# Leaf proteome of yellow passion fruit (Passiflora edulis) 72 hours after CABMV inoculation (1 to 206 of 412)

Leaves of susceptible yellow passion fruit (Passiflora edulis) were collected 72 hours after inoculation with cowpea aphid-borne mosaic virus (CABMV), a potyvirus that causes passion fruit woodiness disease. Proteins were identified against sequences of poplar (Populus trichocarpa), a related species, so names and gene codes are those of the poplar homologues.

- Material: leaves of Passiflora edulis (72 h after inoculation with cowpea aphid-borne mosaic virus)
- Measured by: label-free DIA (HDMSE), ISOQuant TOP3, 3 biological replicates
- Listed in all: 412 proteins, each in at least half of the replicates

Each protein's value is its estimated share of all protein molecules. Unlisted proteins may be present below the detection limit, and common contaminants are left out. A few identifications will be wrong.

rank	symbol	protein	abundance (%)
1	rbcL	Ribulose bisphosphate carboxylase large chain	4.8
2	POPTR_007G033700v3	Uncharacterized protein	3.9
3	psaC	Photosystem I iron-sulfur center	2.6
4	POPTR_010G200500v3	Uncharacterized protein	2.3
5	POPTR_014G165100v3	Chlorophyll a-b binding protein, chloroplastic	2.1
6	POPTR_019G038200v3	Uncharacterized protein	1.7
7	A9PI11	Photosystem I reaction center subunit II, chloroplastic	1.7
8	psbD	Photosystem II D2 protein	1.6
9	POPTR_014G172400v3	Chlorophyll a-b binding protein, chloroplastic	1.6
10	POPTR_016G101100v3	Uncharacterized protein	1.5
11	POPTR_002G055700v3	23 kDa subunit of oxygen evolving system of photosystem II	1.5
12	POPTR_007G015500v3	Fructose-bisphosphate aldolase	1.5
13	POPTR_013G142800v3	ATP synthase subunit alpha, mitochondrial	1.4
14	POPTR_010G171500v3	Phosphoglycerate kinase	1.4
15	psbC	Photosystem II CP43 reaction center protein	1.4
16	POPTR_001G309500v3	Uncharacterized protein	1.3
17	POPTR_005G130400v3	Uncharacterized protein	1.2
18	POPTR_008G084500v3	Phosphoglycerate kinase	1.2
19	POPTR_010G116600v3	ATP synthase subunit beta	1.1
20	POPTR_007G071300v3	Photosystem II stability/assembly factor	1.1
21	POPTR_005G154600v3	ATP synthase subunit alpha	1
22	POPTR_014G068200v3	Uncharacterized protein	1
23	psaB	Photosystem I P700 chlorophyll a apoprotein A2	1
24	POPTR_002G083500v3	Photosystem II 22 kDa protein, chloroplastic	0.98
25	POPTR_001G407100v3	Chlorophyll a-b binding protein, chloroplastic	0.97
26	POPTR_002G189300v3	Chlorophyll a-b binding protein, chloroplastic	0.94
27	psbA	Photosystem II protein D1	0.84
28	POPTR_005G239200v3	Chlorophyll a-b binding protein, chloroplastic	0.79
29	POPTR_006G165700v3	Fructose-bisphosphate aldolase	0.76
30	POPTR_010G254700v3	Uncharacterized protein	0.73
31	psbB	Photosystem II CP47 reaction center protein	0.72
32	POPTR_008G126600v3	Uncharacterized protein	0.68
33	petA	Cytochrome f	0.68
34	atp1	ATP synthase subunit alpha	0.65
35	POPTR_002G021500v3	Peptidyl-prolyl cis-trans isomerase	0.63
36	POPTR_001G037300v3	Uncharacterized protein	0.62
37	POPTR_001G348900v3	Carbonic anhydrase	0.61
38	POPTR_019G063100v3	Chlorophyll a-b binding protein, chloroplastic	0.59
39	POPTR_006G229300v3	Glycine cleavage system P protein	0.59
40	atpB	ATP synthase subunit beta, chloroplastic	0.59
41	POPTR_015G110000v3	Clp R domain-containing protein	0.59
42	POPTR_001G471900v3	Photosystem I reaction center subunit V, chloroplastic	0.57
43	POPTR_004G208100v3	Uncharacterized protein	0.57
44	POPTR_004G162400v3	Fructose-bisphosphate aldolase	0.57
45	POPTR_002G189900v3	aldehyde dehydrogenase (NAD(+))	0.56
46	POPTR_009G015400v3	Uncharacterized protein	0.56
47	POPTR_001G046600v3	40S ribosomal protein S12	0.56
48	POPTR_005G251600v3	Catalase	0.55
49	A9PEY8	Carbonic anhydrase	0.54
50	POPTR_011G165000v3	Fructose-bisphosphate aldolase	0.54
51	POPTR_001G134000v3	Phosphoribulokinase	0.54
52	POPTR_013G102100v3	Glutaredoxin-dependent peroxiredoxin	0.52
53	POPTR_006G116800v3	phosphopyruvate hydratase	0.51
54	POPTR_016G106900v3	fructose-bisphosphatase	0.5
55	POPTR_010G136800v3	Uncharacterized protein	0.5
56	POPTR_008G041000v3	Chlorophyll a-b binding protein, chloroplastic	0.5
57	A9PAB9	thioredoxin-dependent peroxiredoxin	0.49
58	POPTR_010G045100v3	Aminotransferase class I/classII large domain-containing protein	0.48
59	POPTR_010G029100v3	Glutamine synthetase	0.47
60	POPTR_015G131100v3	Uncharacterized protein	0.45
61	POPTR_001G081500v3	Photosystem I reaction center subunit III	0.44
62	POPTR_008G166800v3	Malate dehydrogenase	0.43
63	POPTR_010G089400v3	Uncharacterized protein	0.42
64	POPTR_017G072800v3	Uncharacterized protein	0.42
65	POPTR_014G140500v3	Glyceraldehyde-3-phosphate dehydrogenase	0.4
66	A9PGV9	NADP-dependent oxidoreductase domain-containing protein	0.4
67	POPTR_001G394400v3	(S)-2-hydroxy-acid oxidase	0.38
68	POPTR_010G071000v3	Malate dehydrogenase	0.38
69	psaA	Photosystem I P700 chlorophyll a apoprotein A1	0.38
70	POPTR_018G027600v3	Uncharacterized protein	0.37
71	POPTR_001G110200v3	Elongation factor Tu	0.37
72	POPTR_012G102400v3	GH18 domain-containing protein	0.37
73	POPTR_014G155200v3	Uncharacterized protein	0.35
74	POPTR_011G096300v3	Malate dehydrogenase	0.35
75	POPTR_015G032600v3	EF-hand domain-containing protein	0.35
76	POPTR_009G137800v3	Vacuolar proton pump subunit B	0.35
77	POPTR_014G153400v3	Aconitate hydratase	0.33
78	POPTR_013G127800v3	Cysteine synthase	0.33
79	A9PF03	Glyceraldehyde-3-phosphate dehydrogenase	0.31
80	POPTR_003G099400v3	Phosphoribulokinase	0.31
81	POPTR_0021s00380g	Aminomethyltransferase	0.3
82	POPTR_004G003200v3	Plastid lipid-associated protein/fibrillin conserved domain-containing protein	0.3
83	POPTR_008G054000v3	Uncharacterized protein	0.3
84	POPTR_011G079500v3	Chlorophyll a-b binding protein, chloroplastic	0.29
85	POPTR_018G084800v3	Lactoylglutathione lyase	0.28
86	POPTR_001G335800v3	Glyceraldehyde-3-phosphate dehydrogenase	0.28
87	THI1	Thiamine thiazole synthase, chloroplastic	0.28
88	POPTR_009G047700v3	alanine--glyoxylate transaminase	0.28
89	POPTR_013G135500v3	NADPH-protochlorophyllide oxidoreductase	0.27
90	A9PGD4	Chlorophyll a-b binding protein, chloroplastic	0.27
91	POPTR_001G210000v3	Chlorophyll a-b binding protein, chloroplastic	0.27
92	POPTR_005G112900v3	Ferredoxin--NADP reductase, chloroplastic	0.26
93	POPTR_010G193300v3	Sedoheptulose-1,7-bisphosphatase, chloroplastic	0.26
94	POPTR_003G043700v3	RNA helicase	0.26
95	POPTR_001G002500v3	RuBisCO large subunit-binding protein subunit beta, chloroplastic	0.26
96	POPTR_003G204600v3	ADP/ATP translocase	0.26
97	POPTR_004G224400v3	Uncharacterized protein	0.26
98	POPTR_003G220300v3	Tubulin alpha chain	0.26
99	POPTR_012G078700v3	aldehyde dehydrogenase (NAD(+))	0.25
100	POPTR_002G007100v3	Glyceraldehyde-3-phosphate dehydrogenase	0.25
101	POPTR_003G052500v3	Photosystem I reaction center subunit VI	0.25
102	POPTR_007G143800v3	Enoyl reductase (ER) domain-containing protein	0.25
103	POPTR_002G053000v3	NAD-dependent epimerase/dehydratase domain-containing protein	0.24
104	POPTR_018G020600v3	NADP-dependent glyceraldehyde-3-phosphate dehydrogenase	0.24
105	POPTR_004G031500v3	16 kDa subunit of oxygen evolving system of photosystem II	0.24
106	POPTR_003G046200v3	Pectin acetylesterase	0.24
107	POPTR_001G244800v3	NAD(P)-binding domain-containing protein	0.23
108	POPTR_007G142400v3	Enoyl reductase (ER) domain-containing protein	0.23
109	POPTR_009G150600v3	UDP-glucuronate decarboxylase	0.22
110	POPTR_009G130100v3	Peptidyl-prolyl cis-trans isomerase	0.22
111	POPTR_013G056800v3	Tubulin alpha chain	0.22
112	POPTR_016G036900v3	Uncharacterized protein	0.21
113	POPTR_014G177500v3	Carboxypeptidase	0.21
114	POPTR_018G022200v3	Aspartate aminotransferase	0.21
115	POPTR_008G084400v3	Phosphoglycerate kinase	0.21
116	POPTR_004G182000v3	Chitin-binding type-1 domain-containing protein	0.2
117	POPTR_005G100400v3	Catalase	0.2
118	POPTR_012G095200v3	Aspartyl aminopeptidase	0.2
119	POPTR_008G179300v3	Glyceraldehyde-3-phosphate dehydrogenase	0.19
120	POPTR_010G205700v3	Uncharacterized protein	0.19
121	POPTR_018G086700v3	Malic enzyme	0.19
122	POPTR_016G136100v3	Uncharacterized protein	0.19
123	POPTR_003G195500v3	Peptidase A1 domain-containing protein	0.19
124	POPTR_002G141700v3	Malate dehydrogenase	0.19
125	POPTR_004G213400v3	RuBisCO large subunit-binding protein subunit alpha	0.19
126	POPTR_014G139500v3	AAA+ ATPase domain-containing protein	0.19
127	POPTR_001G061400v3	Pyruvate dehydrogenase E1 component subunit beta	0.18
128	POPTR_006G099500v3	Chlorophyll a-b binding protein, chloroplastic	0.18
129	A9PGH7	NADP-dependent glyceraldehyde-3-phosphate dehydrogenase	0.18
130	POPTR_018G106800v3	Uncharacterized protein	0.17
131	POPTR_009G031200v3	Uncharacterized protein	0.17
132	POPTR_013G004100v3	S-adenosylmethionine synthase	0.17
133	POPTR_008G077400v3	phosphoglycolate phosphatase	0.17
134	POPTR_005G209500v3	NAD-dependent epimerase/dehydratase domain-containing protein	0.17
135	POPTR_012G103000v3	Uncharacterized protein	0.17
136	POPTR_003G072800v3	Pectinesterase	0.16
137	POPTR_013G161500v3	CBS domain-containing protein	0.16
138	POPTR_017G017500v3	Peptidylprolyl isomerase	0.16
139	POPTR_008G005000v3	V-type proton ATPase catalytic subunit A	0.16
140	POPTR_010G191200v3	60S acidic ribosomal protein P0	0.16
141	POPTR_006G086800v3	NAD(P)-binding domain-containing protein	0.16
142	POPTR_012G106500v3	Alpha-mannosidase	0.16
143	POPTR_003G222400v3	Uncharacterized protein	0.16
144	POPTR_006G250300v3	GTP-binding nuclear protein	0.16
145	POPTR_002G124200v3	Uncharacterized protein	0.15
146	POPTR_006G137500v3	Peroxiredoxin Q, chloroplastic	0.15
147	POPTR_001G056700v3	Chlorophyll a-b binding protein, chloroplastic	0.15
148	POPTR_008G097400v3	Pterin-binding domain-containing protein	0.15
149	POPTR_010G253500v3	V-type proton ATPase catalytic subunit A	0.15
150	POPTR_005G092600v3	ATP-dependent Clp protease proteolytic subunit	0.15
151	A9PC77	40S ribosomal protein SA	0.15
152	POPTR_015G064200v3	Aldehyde dehydrogenase domain-containing protein	0.15
153	POPTR_0022s00530g	Stromal 70 kDa heat shock-related family protein	0.15
154	POPTR_001G104600v3	Tubulin beta chain	0.14
155	POPTR_011G162500v3	Tubulin beta chain	0.14
156	POPTR_016G109300v3	Tubulin beta chain	0.14
157	POPTR_006G034300v3	PsbP C-terminal domain-containing protein	0.14
158	POPTR_014G071700v3	Uncharacterized protein	0.14
159	POPTR_001G042700v3	Heat shock 70 kDa protein	0.14
160	POPTR_004G065200v3	(S)-2-hydroxy-acid oxidase	0.14
161	POPTR_015G007100v3	Uncharacterized protein	0.14
162	POPTR_015G092700v3	Uncharacterized protein	0.14
163	POPTR_013G148900v3	Cytochrome b6-f complex iron-sulfur subunit	0.13
164	POPTR_001G102400v3	Uncharacterized protein	0.13
165	POPTR_010G218700v3	Elongation factor 1-alpha	0.13
166	POPTR_010G125800v3	Galactose mutarotase N-terminal barrel domain-containing protein	0.13
167	POPTR_008G169100v3	Uncharacterized protein	0.13
168	A9PBH6	Enoyl-[acyl-carrier-protein] reductase [NADH], chloroplastic	0.13
169	POPTR_001G004500v3	Mitochondrial substrate carrier family protein	0.13
170	POPTR_006G114800v3	Uncharacterized protein	0.13
171	POPTR_007G057200v3	Ferredoxin--NADP reductase, chloroplastic	0.13
172	A9PEI3	acetyl-CoA C-acyltransferase	0.13
173	POPTR_015G101100v3	glutamate-1-semialdehyde 2,1-aminomutase	0.12
174	POPTR_001G376500v3	Malate dehydrogenase	0.12
175	POPTR_005G186800v3	Thioredoxin domain-containing protein	0.12
176	POPTR_001G034400v3	NAC-A/B domain-containing protein	0.12
177	POPTR_002G034100v3	Uncharacterized protein	0.12
178	POPTR_008G100800v3	Dihydrolipoyl dehydrogenase	0.12
179	POPTR_004G168000v3	Uncharacterized protein	0.12
180	POPTR_009G115000v3	Uncharacterized protein	0.12
181	POPTR_007G026400v3	Succinate dehydrogenase [ubiquinone] flavoprotein subunit, mitochondrial	0.12
182	POPTR_007G060900v3	Aconitate hydratase	0.12
183	POPTR_001G346100v3	Ribosomal protein L7/L12 C-terminal domain-containing protein	0.12
184	POPTR_004G173700v3	Uncharacterized protein	0.12
185	POPTR_006G138600v3	20 kDa chaperonin, chloroplastic	0.11
186	POPTR_010G100500v3	Glutamate decarboxylase	0.11
187	POPTR_001G321600v3	Uncharacterized protein	0.11
188	POPTR_002G082100v3	Uncharacterized protein	0.11
189	POPTR_008G161600v3	Uncharacterized protein	0.11
190	POPTR_009G081600v3	Malate dehydrogenase	0.11
191	POPTR_002G033900v3	Proteasome subunit alpha type	0.11
192	POPTR_011G112700v3	Uncharacterized protein	0.11
193	POPTR_012G123500v3	Proteasome endopeptidase complex	0.11
194	POPTR_010G255200v3	Alpha-galactosidase	0.1
195	POPTR_004G073600v3	Histidine kinase/HSP90-like ATPase domain-containing protein	0.1
196	POPTR_001G105200v3	Glutathione peroxidase	0.1
197	POPTR_008G063800v3	Sedoheptulose-1,7-bisphosphatase, chloroplastic	0.1
198	POPTR_0274s002001g	S-adenosylmethionine synthase	0.1
199	POPTR_011G113500v3	Uncharacterized protein	0.1
200	POPTR_002G185200v3	Peptidyl-prolyl cis-trans isomerase	0.1
201	POPTR_013G009500v3	Uncharacterized protein	0.099
202	POPTR_008G002900v3	Serine hydroxymethyltransferase	0.098
203	A9PCX3	Serine hydroxymethyltransferase	0.097
204	POPTR_003G143600v3	Uncharacterized protein	0.096
205	POPTR_009G082100v3	Uncharacterized protein	0.095
206	POPTR_006G000300v3	Ras-related protein Rab11C	0.095

Photosynthetic proteins make up most of the top: RuBisCO, chlorophyll a-b binding proteins, photosystem I and II subunits, cytochrome f, phosphoribulokinase and carbonic anhydrase. Many abundant entries carry only 'uncharacterized' poplar gene-model names, so their functions cannot be read from this list.